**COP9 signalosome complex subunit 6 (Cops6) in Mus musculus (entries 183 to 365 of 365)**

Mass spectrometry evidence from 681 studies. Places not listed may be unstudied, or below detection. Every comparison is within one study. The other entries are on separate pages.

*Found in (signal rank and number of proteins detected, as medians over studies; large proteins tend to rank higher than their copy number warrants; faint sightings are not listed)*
paw skin [#2000 of 6900 (2 studies, 1900 to 2100)]
calvaria [#1600 of 4600 (1 study)]
RAW264.7 cells [#1700 of 5300 (3 studies, 1700 to 2000)]
heart [#1500 of 4100 (27 studies, middle half 1300 to 1800)]
tenocytes [#1900 of 6200 (1 study)]
reprogrammed hepatocytes [#1500 of 3800 (1 study)]
J774A.1 cells [#1900 of 5900 (1 study)]
Th17 cells [#1600 of 4600 (2 studies, 1600 to 1700)]
AML cells [#1800 of 5600 (1 study)]
muscle [#1400 of 3500 (2 studies, 1400 to 1500)]
hippocampal CA pyramidal cell layer [#1500 of 3800 (1 study)]
tibialis anterior muscle [#1100 of 2000 (3 studies, 380 to 1200)]
epididymal white adipose tissue [#1800 of 5500 (4 studies, 1700 to 2300)]
B16 cells [#1800 of 5600 (1 study)]
spleen B cells [#1900 of 5900 (2 studies, 1400 to 2400)]
bone marrow inflammatory monocytes [#2000 of 6700 (1 study)]
BMA3.1A7 cells [#1800 of 5500 (1 study)]
skin fibroblasts [#1800 of 5400 (1 study)]
embryo head [#2100 of 7400 (1 study)]
neocortex [#1800 of 5100 (1 study)]
liver endothelial cells [#1600 of 4100 (1 study)]
liver sinusoidal endothelial cells [#2000 of 6500 (1 study)]
dentate gyrus granule cell layer [#1600 of 3700 (1 study)]
lung tumor-derived cells [#1200 of 2000 (1 study)]
femur [#2000 of 6200 (1 study)]
B16-F10 cells [#2200 of 7400 (1 study)]
bone marrow-derived macrophages [#1900 of 5600 (10 studies, middle half 1700 to 2300)]
Hoxb8-derived macrophages [#1700 of 4300 (1 study)]
glomeruli [#2600 of 9700 (1 study)]
bone marrow-derived dendritic cells [#1500 of 3200 (1 study)]
Hoxb8 progenitor cells [#1800 of 4800 (1 study)]
cortical thymic epithelial cells [#1400 of 2900 (1 study)]
pelvis [#2100 of 6100 (1 study)]
LLC cells [#2000 of 5500 (1 study)]
reticulocytes [#1200 of 2000 (1 study)]
skeletal muscle fibers [#1200 of 1800 (1 study)]
mammary tumor cells [#1400 of 2800 (2 studies, 1100 to 1800)]
kidney tubules [#2100 of 6100 (2 studies, 1300 to 3000)]
preosteoclasts [#2100 of 5600 (1 study)]
sublingual gland [#1700 of 3900 (1 study)]
granulosa cells [#1600 of 3200 (1 study)]
cultured hippocampal neurons [#1800 of 4400 (1 study)]
forepaw [#1600 of 3500 (1 study)]
intestinal organoids [#2000 of 5300 (2 studies, 2000 to 2100)]
liver [#2000 of 5200 (70 studies, middle half 1700 to 2400)]
AML12 cells [#1800 of 4100 (3 studies, 1000 to 2200)]
lymph node fibroblastic reticular cells [#1500 of 2800 (1 study)]
gastric epithelial cells [#1900 of 4400 (1 study)]
Th2 cells [#2400 of 7200 (2 studies, 1800 to 3100)]
blood plasma [#1400 of 2400 (1 study)]
colon [#1800 of 3900 (9 studies, middle half 1700 to 2000)]
back skin [#1700 of 3600 (1 study)]
peritoneal macrophages [#2400 of 6800 (1 study)]
primary myoblasts [#2100 of 5000 (2 studies, 1900 to 2200)]
gonadal white adipocytes [#2600 of 7600 (1 study)]
γδT17 cells [#2300 of 6100 (1 study)]
intestine [#2600 of 7800 (2 studies, 2200 to 3000)]
cancer-associated fibroblasts [#2200 of 5500 (1 study)]
bone marrow monocytes [#1900 of 4100 (1 study)]
Y1 cells [#1700 of 3400 (1 study)]
mesangial cells [#1800 of 3500 (1 study)]
brain endothelial cells [#2000 of 4300 (5 studies, 1300 to 2500)]
superior mesenteric artery [#1500 of 2400 (1 study)]
proximal colon [#2400 of 5900 (1 study)]
preCFU-E bone marrow progenitors [#2000 of 4400 (1 study)]
distal colon [#2400 of 6000 (1 study)]
osteoclasts [#1800 of 3400 (1 study)]
Hoxb8-derived neutrophils [#2000 of 3900 (1 study)]
glomerular endothelial cells [#2000 of 4000 (1 study)]
cecum [#2100 of 4200 (1 study)]
sperm [#2100 of 4200 (3 studies, 1600 to 2200)]
ML-1 cells [#2700 of 7000 (1 study)]
dentate gyrus [#2000 of 3800 (2 studies, 1900 to 2000)]
forebrain [#2800 of 7600 (1 study)]
bone marrow neutrophils [#2000 of 3800 (2 studies, 1800 to 2200)]
cortical astrocytes [#2600 of 6500 (1 study)]
preMegE bone marrow progenitors [#2100 of 4200 (1 study)]
NSC-34 cells [#2600 of 6300 (1 study)]
activated CD4+ T cells [#2200 of 4600 (2 studies, 1900 to 2500)]
N9 microglia [#2600 of 6300 (1 study)]
ileum [#2600 of 6100 (1 study)]
peritoneal mast cells [#2300 of 4700 (1 study)]
E0771 cells [#2600 of 6000 (1 study)]
macrophages [#2500 of 5500 (2 studies, 2400 to 2600)]
small intestine epithelium [#2300 of 4200 (2 studies, 2000 to 2500)]
alveolar macrophages [#2200 of 4000 (1 study)]
peritoneal exudate cells [#2400 of 4700 (1 study)]
inhibitory forebrain neurons [#2200 of 3800 (1 study)]
circle of Willis [#2300 of 4000 (1 study)]
spinal cord neural stem cells [#2600 of 5400 (1 study)]
heart infarct border zone [#1900 of 2900 (1 study)]
synovial fluid cells [#2000 of 3100 (1 study)]
tendon [#2200 of 3600 (1 study)]
jejunum [#2700 of 5400 (3 studies, 1900 to 3100)]
naive CD4+ T cells [#2300 of 3800 (3 studies, 2100 to 2600)]
naive CD8+ T cells [#2500 of 4700 (2 studies, 2300 to 2700)]
hepatocytes [#2600 of 4900 (4 studies, 870 to 3900)]
natural killer cells [#2600 of 4600 (1 study)]
thoracic aorta [#3300 of 7900 (1 study)]
colon epithelial cells [#3100 of 6800 (3 studies, 1300 to 3300)]
lymph node T cells [#3200 of 7000 (1 study)]
alveolar type 2 cells [#2400 of 3700 (1 study)]
lineage-negative bone marrow cells [#2500 of 4000 (1 study)]
hepatoma cells [#3800 of 8600 (1 study)]
glomerulus [#2900 of 5100 (4 studies, 2100 to 3600)]
intestinal epithelial cells [#3600 of 7300 (1 study)]
cortical GFP-negative cells [#3000 of 4700 (1 study)]
CGR8 cells [#3400 of 6000 (1 study)]
colon (Mus musculus with Citrobacter rodentium) [#3200 of 4700 (1 study)]
mast cells [#3800 of 6600 (1 study)]
MH22a cells [#4100 of 6300 (1 study)]
colon epithelium (Mus musculus with Citrobacter rodentium) [#4400 of 6300 (1 study)]

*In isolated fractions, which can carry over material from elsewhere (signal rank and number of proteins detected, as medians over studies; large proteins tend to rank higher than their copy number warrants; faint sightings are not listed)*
brain endothelial cells, extracellular vesicles [#400 of 4900 (1 study)]
hippocampus, cytosol [#790 of 7800 (1 study)]
cerebral cortex, cytosol [#920 of 8200 (1 study)]
brain microvessels, microvascular fragments [#1000 of 9100 (1 study)]
striatum, synaptosomes [#950 of 7800 (1 study)]
small intestinal epithelial cells, cytosol [#780 of 4900 (1 study)]
cortical neuron neurites, neurites [#790 of 4500 (1 study)]
embryonic stem cells, cytosol [#730 of 3300 (1 study)]
C2C12 cells, cytoplasm [#1100 of 6900 (1 study)]
cortical neuron soma, soma [#1000 of 5800 (1 study)]
bone marrow, membranes [#1300 of 8900 (1 study)]
brain, extracellular vesicles [#860 of 3700 (1 study)]
bone marrow, cytoplasm [#1200 of 7300 (1 study)]
striatum synaptosomes, synaptosomes [#740 of 2500 (1 study)]
pancreatic cancer cells, culture medium [#780 of 2800 (1 study)]
hepatic stellate cells, cytosol [#890 of 3100 (1 study)]
gastrocnemius muscle, soluble fraction [#1100 of 4300 (1 study)]
cerebral cortex, synaptosomes [#1500 of 8100 (1 study)]
mesothelial cells, cytosol [#1100 of 4200 (1 study)]
stem cells, chromatin [#1200 of 4300 (1 study)]
hippocampus, synaptosomes [#1500 of 6600 (2 studies, 1400 to 1700)]
liver, cytoplasm [#1600 of 6600 (1 study)]
cerebral cortex, synaptoneurosomes [#2000 of 8600 (1 study)]
gonadal white adipocytes, culture medium [#1900 of 6900 (1 study)]

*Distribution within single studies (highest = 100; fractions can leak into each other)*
metaphase II oocytes 100, 2-cell embryo 97, 4-cell embryo 96, 1-cell embryo 94, down to blastocyst 34
right atrium 100, left atrium 98, right ventricle 84, left ventricle 43
brain 100, liver 53, kidney 51
thymus 100, spleen 54, lung 30
8-cell embryo 100, 4-cell embryo 99, MII oocytes 96, morula 87, down to blastocyst 46
BV-2 cells 100, microglia 98, cultured microglia 47
brain 100, skeletal muscle 75, gonadal adipose tissue 61, large intestine 58, down to bone marrow 32
sciatic nerve 100, dorsal spinal cord 46, dorsal root ganglion 31, paw skin 28
fractions of neural stem cells: cytosol 100, whole 63, nucleus 35
fractions of 4T1 cells: large extracellular vesicles 100, 2800 g pellet 89, small extracellular vesicles 60, blebbisomes 49, down to motile vesicles 19

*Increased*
5 days after Trypanosoma brucei brucei infection vs before infection, in haptoglobin-knockout mice, in blood plasma of haptoglobin-knockout mice: quantified only in Hp-/-, infected (n=4)
2iL to serum/LIF for 3 days vs 2iL, in mouse E14Tg2a embryonic stem cells: 1.6-fold (n=3)
high-fat diet-induced obesity vs chow-fed control, in inguinal white adipose tissue of adult male C57BL/6J mice: 1.5-fold (n=5)
HCC recurrence vs no recurrence, in distant normal liver tissue of mice with hepatocellular carcinoma: 1.7-fold (n=7)
valinomycin vs vehicle, in mouse NIH-3T3 fibroblasts: quantified only in Valinomycin (n=3)
postnatal day 15 vs day 10, in oocytes isolated from mouse ovaries: 1.5-fold (n=6)
Mfn2 knockout vs control, at 8 weeks, in YFP-high sorted Purkinje neurons of mice: 2.4-fold (n=3)
old vs young, in back skin of mice: 1.6-fold (n=4)

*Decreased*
blastocyst vs full-grown oocyte, in blastocysts from C57BL/6J female x PWK/PhJ male mice, cultured in vitro from 8-cell embryos vs full-grown oocytes of C57BL/6J female mice: 3.4-fold (n=2)
Compound 27 Elovl1 inhibitor (7 days) vs vehicle, in membrane fraction of bone marrow cells from INR leukemic mice co-cultured with bone marrow endothelial cells: 1.9-fold (n=3)
sorafenib vs DMSO, in C2C12 mouse myotubes: 1.7-fold (n=3)
CYLD-deficient vs wild-type, day 3 of reprogramming, in mouse embryonic fibroblasts and early iPSC colonies during reprogramming with Yamanaka factors: 1.9-fold (n=3)
CYLD-deficient vs wild-type, day 4 of reprogramming, in mouse embryonic fibroblasts and early iPSC colonies during reprogramming with Yamanaka factors: 1.7-fold (n=3)
osmotic stress (sucrose 450 mosm/L, 24 h) vs control medium, both Bpgm knockdown, in mouse embryonic fibroblast (MEF) cells: 1.6-fold (n=5)
4F mini-oocytes (day 21) vs in vivo fully grown oocytes, in oocyte-like cells (mini-oocytes) induced in culture from mouse embryonic stem cells vs fully grown oocytes collected from ovaries of mice: 1.8-fold (n=3)
8F mini-oocytes (day 21) vs in vivo fully grown oocytes, in oocyte-like cells (mini-oocytes) induced in culture from mouse embryonic stem cells vs fully grown oocytes collected from ovaries of mice: 1.8-fold (n=3)
zygotene vs leptotene spermatocytes, in sorted male germ cells from mouse testis: 1.5-fold (n=3)

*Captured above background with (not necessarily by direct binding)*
ATG7(1) pull-down vs empty vector pull-down, in anti-FLAG pull-downs from Atg7 knockout mouse embryonic fibroblasts: 2.6-fold (n=3)
wild-type Cplx4 peptide pull-down vs SNARE-binding-deficient mutant Cplx4 peptide pull-down, in Cplx4 peptide affinity purifications from detergent extracts of adult mouse retina: 2.1-fold (n=6, technical repeats)
R3 peptide pull-down vs A3 control peptide pull-down, in pull-downs with biotinylated peptides from sciatic nerve axoplasm of mice: quantified only in R3 peptide (n=3)
R4 peptide pull-down vs N4 control peptide pull-down, in pull-downs with biotinylated peptides from sciatic nerve axoplasm of mice: quantified only in R4 peptide (n=3)
APEX2 labeling vs APEX2-negative control, in streptavidin pull-downs from striatum of adult mice with APEX2 expressed in dopaminergic neurons: quantified only in Str APEX2 (n=4)

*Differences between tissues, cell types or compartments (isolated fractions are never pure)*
MoVes vs small EVs, in extracellular vesicles from mouse 4T1 breast cancer cells: 2.9-fold lower (n=3)
MoVes vs large EVs, in extracellular vesicles from mouse 4T1 breast cancer cells: 6.1-fold lower (n=3)
brain capillary fraction vs whole brain lysate, in Mus musculus: 2.9-fold lower (n=4)
isolated brain endothelial cells vs full brain tissue, in Mus musculus: 2.2-fold lower (n=4)
kidney vs brain, in Mus musculus: 2-fold lower (n=2)
kidney vs brain, in Mus musculus: 1.6-fold lower (n=2)
left atrium vs left ventricle, in heart tissue of mice: 2.2-fold higher (n=3)
liver vs brain, in Mus musculus: 1.9-fold lower (n=2)
liver vs brain, in Mus musculus: 1.3-fold lower (n=2)
nucleus vs whole cell input, in mouse neural stem cells: 1.8-fold lower (n=4)
nucleus vs cytosol, in mouse neural stem cells: 2.9-fold lower (n=4)
podocytes vs endothelial cells, in Mus musculus: 1.6-fold higher (n=5)
TIS vs parental cell lysate, in Mus musculus T-cell blasts: 3.8-fold lower (n=3)
exosomes vs parental cell lysate, in Mus musculus T-cell blasts: 13-fold lower (n=3)
TIS vs parental cell lysate, in Mus musculus T-cell blasts: 4.4-fold lower (n=3)